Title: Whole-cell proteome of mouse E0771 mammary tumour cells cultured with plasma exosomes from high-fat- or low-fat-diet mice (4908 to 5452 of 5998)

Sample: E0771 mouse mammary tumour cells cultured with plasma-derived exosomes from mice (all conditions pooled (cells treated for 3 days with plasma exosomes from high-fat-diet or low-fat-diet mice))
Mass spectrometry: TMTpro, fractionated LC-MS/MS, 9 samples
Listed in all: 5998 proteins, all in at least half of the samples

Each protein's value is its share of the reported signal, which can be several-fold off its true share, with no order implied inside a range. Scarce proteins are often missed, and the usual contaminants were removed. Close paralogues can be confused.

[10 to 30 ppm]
Aagab Alpha- and gamma-adaptin-binding protein p34
Abcd4 Lysosomal cobalamin transporter ABCD4
Abi2 Abl interactor 2
Actr5 Actin-related protein 5
Acyp1 Acylphosphatase-1
Adgre5 Adhesion G protein-coupled receptor E5
Adissp Adipose-secreted signaling protein
Ahdc1 Transcription factor Gibbin
Aldh5a1 Succinate-semialdehyde dehydrogenase, mitochondrial
Alkbh6 Probable RNA/DNA demethylase ALKBH6
Amotl1 Angiomotin-like protein 1
Ankrd46 Ankyrin repeat domain-containing protein 46
Ankrd49 Ankyrin repeat domain-containing protein 49
Ap4e1 AP-4 complex subunit epsilon-1
Ap5z1 AP-5 complex subunit zeta-1
Arf6 ADP-ribosylation factor 6
Arhgap10 Rho GTPase-activating protein 10
Arhgap12 Rho GTPase-activating protein 12
Arhgap19 Rho GTPase-activating protein 19
Arhgap31 Rho GTPase-activating protein 31
Arl6 ADP-ribosylation factor-like protein 6
Arl6ip4 ADP-ribosylation factor-like protein 6-interacting protein 4
Asf1b Histone chaperone ASF1B
Asxl1 Polycomb group protein ASXL1
Atg9a Autophagy-related protein 9A
Atp5f1e ATP synthase F(1) complex subunit epsilon, mitochondrial
Atp6ap1 V-type proton ATPase subunit S1
Avl9 Late secretory pathway protein AVL9 homolog
B3galt6 Beta-1,3-galactosyltransferase 6
Bcl2l11 Bcl-2-like protein 11
Bicra BRD4-interacting chromatin-remodeling complex-associated protein
Bid BH3-interacting domain death agonist
Blzf1 Golgin-45
Bpgm Bisphosphoglycerate mutase
Brcc3 Lys-63-specific deubiquitinase BRCC36
Bsdc1 BSD domain-containing protein 1
Btd Biotinidase
Camkk1 Calcium/calmodulin-dependent protein kinase kinase 1
Capn7 Calpain-7
Castor1/Castor2 Cytosolic arginine sensor for mTORC1 subunit 1
Cblb E3 ubiquitin-protein ligase CBL-B
Cbr2 Carbonyl reductase [NADPH] 2
Ccn2 CCN family member 2
Cd40 Tumor necrosis factor receptor superfamily member 5
Cdan1 Codanin-1
Cdc42ep4 Cdc42 effector protein 4
Cdc45 Cell division control protein 45 homolog
Cdc7 Cell division cycle 7-related protein kinase
Cdk2ap1/Cdk2ap2 Cyclin-dependent kinase 2-associated protein 1
Cdr2 Cerebellar degeneration-related protein 2
Cenpa Histone H3-like centromeric protein A
Cenpo Centromere protein O
Cenpp Centromere protein P
Cenpv Centromere protein V
Cep164 Centrosomal protein of 164 kDa
Cep89 Centrosomal protein of 89 kDa
Cetn3 Centrin-3
Chac2 Putative glutathione-specific gamma-glutamylcyclotransferase 2
Chchd7 Coiled-coil-helix-coiled-coil-helix domain-containing protein 7
Chtf8 Chromosome transmission fidelity protein 8 homolog
Chuk Inhibitor of nuclear factor kappa-B kinase subunit alpha
Churc1 Protein Churchill
Cibar1 CBY1-interacting BAR domain-containing protein 1
Cisd3 CDGSH iron-sulfur domain-containing protein 3, mitochondrial
Clasrp CLK4-associating serine/arginine rich protein
Clcn5 H(+)/Cl(-) exchange transporter 5
Clk4 Dual specificity protein kinase CLK4
Cmc1 COX assembly mitochondrial protein homolog
Cnot11 CCR4-NOT transcription complex subunit 11
Cog8 Conserved oligomeric Golgi complex subunit 8
Commd9 COMM domain-containing protein 9
Cops7b COP9 signalosome complex subunit 7b
Crcp DNA-directed RNA polymerase III subunit RPC9
Cript Cysteine-rich PDZ-binding protein
Crtc2 CREB-regulated transcription coactivator 2
Crtc3 CREB-regulated transcription coactivator 3
Csnk1g1 Casein kinase I isoform gamma-1
Ctdsp1 Carboxy-terminal domain RNA polymerase II polypeptide A small phosphatase 1
Ctps2 CTP synthase 2
Cygb Cytoglobin
Cyp51a1 Lanosterol 14-alpha demethylase
Daglb Diacylglycerol lipase-beta
Dapk3 Death-associated protein kinase 3
Dcaf10 DDB1- and CUL4-associated factor 10
Dhrs13 Dehydrogenase/reductase SDR family member 13
Dhrs7b Dehydrogenase/reductase SDR family member 7B
Dmxl1 DmX-like protein 1
Dnajc16 DnaJ homolog subfamily C member 16
Dnajc19 Mitochondrial import inner membrane translocase subunit TIM14
Dnase2 Deoxyribonuclease-2-alpha
Dock5 Dedicator of cytokinesis protein 5
Dr1 Protein Dr1
Dtnb/Dtna Dystrobrevin beta
Dus1l tRNA-dihydrouridine(16/17) synthase [NAD(P)(+)]-like
Dyrk1a Dual specificity tyrosine-phosphorylation-regulated kinase 1A
Dzip1l Cilium assembly protein DZIP1L
E2f6 Transcription factor E2F6
Eci2 Enoyl-CoA delta isomerase 2
Edem3 ER degradation-enhancing alpha-mannosidase-like protein 3
Eef1akmt1 EEF1A lysine methyltransferase 1
Efna1 Ephrin-A1
Ehhadh Peroxisomal bifunctional enzyme
Eif2ak3 Eukaryotic translation initiation factor 2-alpha kinase 3
Eloc Elongin-C
Elp6 Elongator complex protein 6
Epm2aip1 EPM2A-interacting protein 1
Ercc1 DNA excision repair protein ERCC-1
Ercc2 General transcription and DNA repair factor IIH helicase subunit XPD
Etv3 ETS translocation variant 3
Evi5 Ecotropic viral integration site 5 protein
Fam120c Constitutive coactivator of PPAR-gamma-like protein 2
Fam168a Protein FAM168A
Fam193b Protein FAM193B
Fam210b Protein FAM210B, mitochondrial
Fanca Fanconi anemia group A protein homolog
Fbxo28 F-box only protein 28
Fbxo3 F-box only protein 3
Fbxo31 F-box only protein 31
Fcgrt IgG receptor FcRn large subunit p51
Fdft1 Squalene synthase
Fgd3 FYVE, RhoGEF and PH domain-containing protein 3
Fgfr1op2 FGFR1 oncogene partner 2 homolog
Flcn Folliculin
Fnta Protein farnesyltransferase/geranylgeranyltransferase type-1 subunit alpha
Focad Focadhesin
Gabpb2 GA-binding protein subunit beta-2
Gdpd1 Lysophospholipase D GDPD1
Get4 Golgi to ER traffic protein 4 homolog
Gna11 Guanine nucleotide-binding protein subunit alpha-11
Gng5 Guanine nucleotide-binding protein G(I)/G(S)/G(O) subunit gamma-5
Gnptab N-acetylglucosamine-1-phosphotransferase subunits alpha/beta
Gpatch2 G patch domain-containing protein 2
Gstz1 Maleylacetoacetate isomerase
Haus2 HAUS augmin-like complex subunit 2
Hdac10 Polyamine deacetylase HDAC10
Helz2 3'-5' exoribonuclease HELZ2
Hira Protein HIRA
Hmga2 High mobility group protein HMGI-C
Hsdl2 Hydroxysteroid dehydrogenase-like protein 2
Hsf2 Heat shock factor protein 2
Hycc1 Hyccin
Icam1 Intercellular adhesion molecule 1
Ice2 Little elongation complex subunit 2
Ift22 Intraflagellar transport protein 22 homolog
Ift74 Intraflagellar transport protein 74 homolog
Ip6k1 Inositol hexakisphosphate kinase 1
Ippk Inositol-pentakisphosphate 2-kinase
Isca2 Iron-sulfur cluster assembly 2 homolog, mitochondrial
Isoc2a Isochorismatase domain-containing protein 2A
Itga3 Integrin alpha-3
Itgb7 Integrin beta-7
Itpk1 Inositol-tetrakisphosphate 1-kinase
Itprip Inositol 1,4,5-trisphosphate receptor-interacting protein
Jdp2 Jun dimerization protein 2
Jun Transcription factor Jun
Kat14 Cysteine-rich protein 2-binding protein
Kdm5b Lysine-specific demethylase 5B
Kif13a Kinesin-like protein KIF13A
Kif21a Kinesin-like protein KIF21A
Klhl11 Kelch-like protein 11
L3mbtl2/Mbtd1 Lethal(3)malignant brain tumor-like protein 2
Lats1 Serine/threonine-protein kinase LATS1
Ldlrap1 Low density lipoprotein receptor adapter protein 1
Lhpp Phospholysine phosphohistidine inorganic pyrophosphate phosphatase
Lin9 Protein lin-9 homolog
Lman2l VIP36-like protein
Lmtk2 Serine/threonine-protein kinase LMTK2
Lrrc20 Leucine-rich repeat-containing protein 20
Lrrc57 Leucine-rich repeat-containing protein 57
Lsm7 U6 snRNA-associated Sm-like protein LSm7
Lztfl1 Leucine zipper transcription factor-like protein 1
Macir Macrophage immunometabolism regulator
Magi1 Membrane-associated guanylate kinase, WW and PDZ domain-containing protein 1
Magt1 Dolichyl-diphosphooligosaccharide--protein glycosyltransferase subunit MAGT1
Map1lc3a Microtubule-associated protein 1 light chain 3 alpha
Mbnl2 Muscleblind-like protein 2
Mboat7 Membrane-bound acylglycerophosphatidylinositol O-acyltransferase MBOAT7
Mcee Methylmalonyl-CoA epimerase, mitochondrial
Meak7 MTOR-associated protein MEAK7
Med11 Mediator of RNA polymerase II transcription subunit 11
Med26 Mediator of RNA polymerase II transcription subunit 26
Med27 Mediator of RNA polymerase II transcription subunit 27
Mettl14 N(6)-adenosine-methyltransferase non-catalytic subunit METTL14
Mettl3 N(6)-adenosine-methyltransferase catalytic subunit METTL3
Micu2 Calcium uptake protein 2, mitochondrial
Mindy1 Ubiquitin carboxyl-terminal hydrolase MINDY-1
Mis12 Protein MIS12 homolog
Mis18a Protein Mis18-alpha
Mknk1 MAP kinase-interacting serine/threonine-protein kinase 1
Mllt3 Protein AF-9
Mob2 MOB kinase activator 2
Mospd2 Motile sperm domain-containing protein 2
Mpc2/Znf142 Mitochondrial pyruvate carrier 2
Mrgbp MRG/MORF4L-binding protein
Mtfr2 Mitochondrial fission regulator 2
Mtmr6 Phosphatidylinositol-3,5-bisphosphate 3-phosphatase MTMR6
Mus81 Structure-specific endonuclease subunit MUS81
Myo9a Unconventional myosin-IXa
Mzt1 Mitotic-spindle organizing protein 1
N4bp2l2 NEDD4-binding protein 2-like 2
Naa30 N-alpha-acetyltransferase 30
Nagpa N-acetylglucosamine-1-phosphodiester alpha-N-acetylglucosaminidase
Natd1 Protein NATD1
Ndrg3 Protein NDRG3
Ndufaf6 NADH dehydrogenase (ubiquinone) complex I, assembly factor 6
Ndufb3 NADH dehydrogenase [ubiquinone] 1 beta subcomplex subunit 3
Ndufs8 NADH dehydrogenase [ubiquinone] iron-sulfur protein 8, mitochondrial
Nf1 Neurofibromin
Nfyc Nuclear transcription factor Y subunit gamma
Nhsl1 NHS-like protein 1
Nid1 Nidogen-1
Nipsnap1 Protein NipSnap homolog 1
Nipsnap3b Protein NipSnap homolog 3B
Npc1 NPC intracellular cholesterol transporter 1
Nr1d1 Nuclear receptor subfamily 1 group D member 1
Nsl1 Kinetochore-associated protein NSL1 homolog
Nsun6 tRNA (cytosine(72)-C(5))-methyltransferase NSUN6
Nt5dc3 5'-nucleotidase domain-containing protein 3
Ntaq1 Protein N-terminal glutamine amidohydrolase
Nudt2 Bis(5'-nucleosyl)-tetraphosphatase [asymmetrical]
Numbl Numb-like protein
Osbpl3 Oxysterol-binding protein-related protein 3
Pacs2 Phosphofurin acidic cluster sorting protein 2
Pcif1 mRNA (2'-O-methyladenosine-N(6)-)-methyltransferase
Pdxp Chronophin
Per1 Period circadian protein homolog 1
Pex11b Peroxisomal membrane protein 11B
Phf8 Histone lysine demethylase PHF8
Phlda2 Pleckstrin homology-like domain family A member 2
Phpt1 14 kDa phosphohistidine phosphatase
Pi4ka Phosphatidylinositol 4-kinase alpha
Pigt GPI-anchor transamidase component PIGT
Pik3ca Phosphatidylinositol 4,5-bisphosphate 3-kinase catalytic subunit alpha isoform
Pithd1 PITH domain-containing protein 1
Pla2g12a Group XIIA secretory phospholipase A2
Plac9 Placenta-specific protein 9
Plbd2 Putative phospholipase B-like 2
Pld1 Phospholipase D1
Plekhf2 Pleckstrin homology domain-containing family F member 2
Plekhm1 Pleckstrin homology domain-containing family M member 1
Plekhm2 Pleckstrin homology domain-containing family M member 2
Pnpla8 Calcium-independent phospholipase A2-gamma
Polr1f DNA-directed RNA polymerase I subunit RPA43
Polr3f DNA-directed RNA polymerase III subunit RPC6
Pon2 Serum paraoxonase/arylesterase 2
Ppp2r5c Serine/threonine-protein phosphatase 2A 56 kDa regulatory subunit gamma isoform
Praf2 PRA1 family protein 2
Prkd2 Serine/threonine-protein kinase D2
Psmg4 Proteasome assembly chaperone 4
Ptgr2 Prostaglandin reductase 2
Ptpn21 Tyrosine-protein phosphatase non-receptor type 21
Pts 6-pyruvoyl tetrahydrobiopterin synthase
Q5XFZ0 UPF0711 protein C18orf21 homolog
Q8R3Y5 Uncharacterized protein C19orf47 homolog
Qrsl1 Glutamyl-tRNA(Gln) amidotransferase subunit A, mitochondrial
R3hcc1l Coiled-coil domain-containing protein R3HCC1L
Rab8b Ras-related protein Rab-8B
Raf1 RAF proto-oncogene serine/threonine-protein kinase
Rbck1 RanBP-type and C3HC4-type zinc finger-containing protein 1
Rbks Ribokinase
Rbm4b/Rbm4 RNA-binding protein 4B
Rdh11 Retinol dehydrogenase 11
Reep4 Receptor expression-enhancing protein 4
Renbp N-acylglucosamine 2-epimerase
Rest RE1-silencing transcription factor
Rfxap Regulatory factor X-associated protein
Rgs10 Regulator of G-protein signaling 10
Rhod Rho-related GTP-binding protein RhoD
Rlig1 RNA ligase 1
Rnf10 E3 ubiquitin-protein ligase RNF10
Rpp38 Ribonuclease P protein subunit p38
Rprd1a Regulation of nuclear pre-mRNA domain-containing protein 1A
Rptor Regulatory-associated protein of mTOR
Rwdd4 RWD domain-containing protein 4
Samd4a Protein Smaug homolog 1
Scarb1 Scavenger receptor class B member 1
Sco2 Protein SCO2 homolog, mitochondrial
Scyl3 Protein-associating with the carboxyl-terminal domain of ezrin
Sdc4 Syndecan-4
Sdf2l1 Stromal cell-derived factor 2-like protein 1
Sec16b Protein transport protein Sec16B
Sec61a1 Protein transport protein Sec61 subunit alpha isoform 1
Selenos Selenoprotein S
Sema4b Semaphorin-4B
Septin4 Septin-4
Serf2 Small EDRK-rich factor 2
Sgpp1 Sphingosine-1-phosphate phosphatase 1
Sgsm3 Small G protein signaling modulator 3
Sh3rf1 E3 ubiquitin-protein ligase SH3RF1
Shq1 Protein SHQ1 homolog
Sigirr Single Ig IL-1-related receptor
Sirt2 NAD-dependent protein deacetylase sirtuin-2
Ski Ski oncogene
Slc25a45 Solute carrier family 25 member 45
Slc30a9 Proton-coupled zinc antiporter SLC30A9, mitochondrial
Slc39a6 Zinc transporter ZIP6
Slc4a2 Anion exchange protein 2
Slc7a1 High affinity cationic amino acid transporter 1
Slc7a6os Probable RNA polymerase II nuclear localization protein SLC7A6OS
Slf1 SMC5-SMC6 complex localization factor protein 1
Slx9 Ribosome biogenesis protein SLX9 homolog
Snapin SNARE-associated protein Snapin
Snx30 Sorting nexin-30
Soat1 Sterol O-acyltransferase 1
Sowahc Ankyrin repeat domain-containing protein SOWAHC
Sox6 Transcription factor SOX-6
Spg11 Spatacsin
Spp1 Osteopontin
Spry3 Protein sprouty homolog 3
Spryd4 SPRY domain-containing protein 4
Srgap3 SLIT-ROBO Rho GTPase-activating protein 3
Sri Sorcin
Srp19 Signal recognition particle 19 kDa protein
Ssh2 Protein phosphatase Slingshot homolog 2
Stard13 StAR-related lipid transfer protein 13
Steap1 STEAP1 protein
Stil SCL-interrupting locus protein homolog
Stk38 Serine/threonine-protein kinase 38
Strip1 Striatin-interacting protein 1
Supt7l STAGA complex 65 subunit gamma
Synm Synemin
Taf12 Transcription initiation factor TFIID subunit 12
Taf4b Transcription initiation factor TFIID subunit 4B
Tap1 Antigen peptide transporter 1
Tapt1 Transmembrane anterior posterior transformation protein 1
Tbx15/Tbx22 T-box transcription factor TBX15
Tdrd7 Tudor domain-containing protein 7
Tead4/Tead1/Tead3/… Transcriptional enhancer factor TEF-3
Tent2 Poly(A) RNA polymerase GLD2
Tent4a Terminal nucleotidyltransferase 4A
Tex19.1 Testis-expressed protein 19.1
Thbs1 Thrombospondin-1
Thoc6 THO complex subunit 6 homolog
Tigd5 Tigger transposable element derived 5
Timm29 Mitochondrial import inner membrane translocase subunit Tim29
Tlk2 Serine/threonine-protein kinase tousled-like 2
Tmem115 Transmembrane protein 115
Tmem126a Transmembrane protein 126A
Tmem259 Membralin
Tmem33 Transmembrane protein 33
Tnfrsf10b Tumor necrosis factor receptor superfamily member 10B
Tnks Poly [ADP-ribose] polymerase tankyrase-1
Tom1l2 TOM1-like protein 2
Tomm6 Mitochondrial import receptor subunit TOM6 homolog
Tor1a Torsin-1A
Tox4 TOX high mobility group box family member 4
Tprg1l Tumor protein p63-regulated gene 1-like protein
Trip13 Pachytene checkpoint protein 2 homolog
Trub2 Pseudouridylate synthase TRUB2, mitochondrial
Tspan14 Tetraspanin-14
Tstd3 Thiosulfate sulfurtransferase/rhodanese-like domain-containing protein 3
Ttc17 Tetratricopeptide repeat protein 17
Ttc5 Tetratricopeptide repeat protein 5
Ttl Tubulin--tyrosine ligase
Tubgcp3 Gamma-tubulin complex component 3
Tut4 Terminal uridylyltransferase 4
Twsg1 Twisted gastrulation protein homolog 1
Txnrd2 Thioredoxin reductase 2, mitochondrial
Ube2a Ubiquitin-conjugating enzyme E2 A
Ubn1 Ubinuclein-1
Unc119 Protein unc-119 homolog A
Uqcc2 Ubiquinol-cytochrome c reductase complex assembly factor 2
Uqcc4 Ubiquinol-cytochrome c reductase complex assembly factor 4
Usf2 Upstream stimulatory factor 2
Usp20 Ubiquitin carboxyl-terminal hydrolase 20
Usp22/Usp27x Ubiquitin carboxyl-terminal hydrolase 22
Usp42 Ubiquitin carboxyl-terminal hydrolase 42
Vps16 Vacuolar protein sorting-associated protein 16 homolog
Vps37b Vacuolar protein sorting-associated protein 37B
Vps39 Vam6/Vps39-like protein
Vps72 Vacuolar protein sorting-associated protein 72 homolog
Wbp2 WW domain-binding protein 2
Wdcp WD repeat and coiled-coil-containing protein
Wee1 Wee1-like protein kinase
Wipf1 WAS/WASL-interacting protein family member 1
Wwc1 Protein KIBRA
Yipf5 Protein YIPF5
Yju2b Probable splicing factor YJU2B
Zbtb1 Zinc finger and BTB domain-containing protein 1
Zfand2b AN1-type zinc finger protein 2B
Zfp646 Zinc finger protein 646
Zfyve1 Zinc finger FYVE domain-containing protein 1
Zmat2 Zinc finger matrin-type protein 2
Zmat3 Zinc finger matrin-type protein 3
Znf280d Zinc finger protein 280D
Zscan26 Zinc finger and SCAN domain-containing protein 26

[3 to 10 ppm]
Aasdhppt L-aminoadipate-semialdehyde dehydrogenase-phosphopantetheinyl transferase
Abcg1 ATP-binding cassette sub-family G member 1
Abt1 Activator of basal transcription 1
Acacb Acetyl-CoA carboxylase 2
Acvr1b Activin receptor type-1B
Adcy7 Adenylate cyclase type 7
Amotl2 Angiomotin-like protein 2
Ankrd11 Ankyrin repeat domain-containing protein 11
Ankrd13c Ankyrin repeat domain-containing protein 13C
Ark2n Protein ARK2N
Arl8a ADP-ribosylation factor-like protein 8A
Asap2 Arf-GAP with SH3 domain, ANK repeat and PH domain-containing protein 2
Asrgl1 Isoaspartyl peptidase/L-asparaginase
Auh Methylglutaconyl-CoA hydratase, mitochondrial
Banp Protein BANP
Bcl10 B-cell lymphoma/leukemia 10
Bcl9 B-cell CLL/lymphoma 9 protein
Bcorl1 BCL-6 corepressor-like protein 1
Bet1 BET1 homolog
Bltp1 Bridge-like lipid transfer protein family member 1
Borcs8 BLOC-1-related complex subunit 8
Brat1 Integrator complex assembly factor BRAT1
Brf1 Transcription factor IIIB 90 kDa subunit
Bri3bp BRI3-binding protein
Brip1 Fanconi anemia group J protein homolog
Casp6 Caspase-6
Ccnt2 Cyclin-T2
Cd151 CD151 antigen
Cdkn1b Cyclin-dependent kinase inhibitor 1B
Cep295 Centrosomal protein of 295 kDa
Cfap298 Cilia- and flagella-associated protein 298
Cfap418 Cilia- and flagella-associated protein 418
Chd9 Chromodomain-helicase-DNA-binding protein 9
Cops8 COP9 signalosome complex subunit 8
Copz2 Coatomer subunit zeta-2
Coq8b Atypical kinase COQ8B, mitochondrial
Dctn3 Dynactin subunit 3
Ddt D-dopachrome decarboxylase
Dnajb14 DnaJ homolog subfamily B member 14
Dnajb2 DnaJ homolog subfamily B member 2
Dpm1 Dolichol-phosphate mannosyltransferase subunit 1
Edrf1 Erythroid differentiation-related factor 1
Elfn2 Protein phosphatase 1 regulatory subunit 29
Eme1 Structure-specific endonuclease subunit EME1
Eri3 ERI1 exoribonuclease 3
F13a1 Coagulation factor XIII A chain
Fbxl19 F-box/LRR-repeat protein 19
Fchsd1 F-BAR and double SH3 domains protein 1
Flot1 Flotillin-1
Fosl2 Fos-related antigen 2
Foxj2 Forkhead box protein J2
Fut8 Alpha-(1,6)-fucosyltransferase
Fv4 Retrovirus-related Env polyprotein from Fv-4 locus
Gdap2 Ganglioside-induced differentiation-associated protein 2
Gde1 Glycerophosphodiester phosphodiesterase 1
Gfpt2 Glutamine--fructose-6-phosphate aminotransferase [isomerizing] 2
Gmeb1 Glucocorticoid modulatory element-binding protein 1
Gnaq Guanine nucleotide-binding protein G(q) subunit alpha
Ints8 Integrator complex subunit 8
Kat6a Histone acetyltransferase KAT6A
Kctd10 BTB/POZ domain-containing adapter for CUL3-mediated RhoA degradation protein 3
Kctd9 BTB/POZ domain-containing protein KCTD9
Kmt2e Inactive histone-lysine N-methyltransferase 2E
Kmt5b Histone-lysine N-methyltransferase KMT5B
L3mbtl3 Lethal(3)malignant brain tumor-like protein 3
Lcn5 Epididymal-specific lipocalin-5
Letmd1 LETM1 domain-containing protein 1
Limk2 LIM domain kinase 2
Lxn Latexin
Mad2l1bp MAD2L1-binding protein
Malt1 Mucosa-associated lymphoid tissue lymphoma translocation protein 1 homolog
Man1a2 Mannosyl-oligosaccharide 1,2-alpha-mannosidase IB
Mast2 Microtubule-associated serine/threonine-protein kinase 2
Mcam Cell surface glycoprotein MUC18
Mdp1 Magnesium-dependent phosphatase 1
Med13 Mediator of RNA polymerase II transcription subunit 13
Med25 Mediator of RNA polymerase II transcription subunit 25
Med7 Mediator of RNA polymerase II transcription subunit 7
Mfn2 Mitofusin-2
Mgat4b Alpha-1,3-mannosyl-glycoprotein 4-beta-N-acetylglucosaminyltransferase B
Mgrn1/Rnf157 E3 ubiquitin-protein ligase MGRN1
Mkrn1 E3 ubiquitin-protein ligase makorin-1
Mmab Corrinoid adenosyltransferase MMAB
Mrpl51 Large ribosomal subunit protein mL51
Mrps14 Small ribosomal subunit protein uS14m
Msh3 DNA mismatch repair protein Msh3
Mterf3 Transcription termination factor 3, mitochondrial
Mthfsd Methenyltetrahydrofolate synthase domain-containing protein
Myo19 Unconventional myosin-XIX
Nmnat3 Nicotinamide/nicotinic acid mononucleotide adenylyltransferase 3
Nsun4 5-cytosine rRNA methyltransferase NSUN4
Odr4 Protein odr-4 homolog
Oma1 Metalloendopeptidase OMA1, mitochondrial
Osgepl1 tRNA N6-adenosine threonylcarbamoyltransferase, mitochondrial
P2rx4 P2X purinoceptor 4
Pank2 Pantothenate kinase 2, mitochondrial
Pcgf2 Polycomb group RING finger protein 2
Pdcd7 Programmed cell death protein 7
Pdss1 All trans-polyprenyl-diphosphate synthase PDSS1
Phaf1 Phagosome assembly factor 1
Pja2 E3 ubiquitin-protein ligase Praja-2
Plgrkt Plasminogen receptor (KT)
Plscr1 Phospholipid scramblase 1
Pou2f1/Pou1f1/Pou6f1/… POU domain, class 2, transcription factor 1
Pprc1 Peroxisome proliferator-activated receptor gamma coactivator-related protein 1
Prdm15 PR domain zinc finger protein 15
Ptpn14 Tyrosine-protein phosphatase non-receptor type 14
Rab5if GEL complex subunit OPTI
Rad9a Cell cycle checkpoint control protein RAD9A
Rassf3 Ras association domain-containing protein 3
Rbm18 Probable RNA-binding protein 18
Rimoc1 RAB7A-interacting MON1-CCZ1 complex subunit 1
Rmnd5b E3 ubiquitin-protein transferase RMND5B
Rnf13 E3 ubiquitin-protein ligase RNF13
Rnft1 E3 ubiquitin-protein ligase RNFT1
Rpp25l Ribonuclease P protein subunit p25-like protein
Rubcn Run domain Beclin-1-interacting and cysteine-rich domain-containing protein
Rufy3 Protein RUFY3
Scd1/Scd3/Scd2 Acyl-CoA desaturase 1
Sec14l1 SEC14-like protein 1
Senp6 Sentrin-specific protease 6
Sh3bgrl3 SH3 domain-binding glutamic acid-rich-like protein 3
Slc25a1 Tricarboxylate transport protein, mitochondrial
Slc7a6 Y+L amino acid transporter 2
Smpdl3b Acid sphingomyelinase-like phosphodiesterase 3b
Sp2 Transcription factor Sp2
Spcs3 Signal peptidase complex subunit 3
Sqle Squalene monooxygenase
Steep1 STING ER exit protein
Stx16 Syntaxin-16
Stx4 Syntaxin-4
Taf3 Transcription initiation factor TFIID subunit 3
Tap2 Antigen peptide transporter 2
Tbp/Tbpl2 TATA-box-binding protein
Tceanc2 Transcription elongation factor A N-terminal and central domain-containing protein 2
Tdrd1 Tudor domain-containing protein 1
Tgfb1i1 Transforming growth factor beta-1-induced transcript 1 protein
Tm7sf3 Transmembrane 7 superfamily member 3
Tmem176a Transmembrane protein 176A
Tmem192 Transmembrane protein 192
Tpk1 Thiamine pyrophosphokinase 1
Trabd TraB domain-containing protein
Traip E3 ubiquitin-protein ligase TRAIP
Tram2 Translocating chain-associated membrane protein 2
Trappc9 Trafficking protein particle complex subunit 9
Trmo tRNA (adenine(37)-N6)-methyltransferase
Ube2e3/Ube2e2 Ubiquitin-conjugating enzyme E2 E3
Ube2w Ubiquitin-conjugating enzyme E2 W
Ube4a Ubiquitin conjugation factor E4 A
Ubiad1 UbiA prenyltransferase domain-containing protein 1
Uvrag UV radiation resistance-associated protein
Wdr37 WD repeat-containing protein 37
Wdr54 WD repeat-containing protein 54
Xpr1 Solute carrier family 53 member 1
Zdhhc6 Palmitoyltransferase ZDHHC6
Zhx3 Zinc fingers and homeoboxes protein 3
Znf296 Zinc finger protein 296
Znf428 Zinc finger protein 428
Znhit3 Zinc finger HIT domain-containing protein 3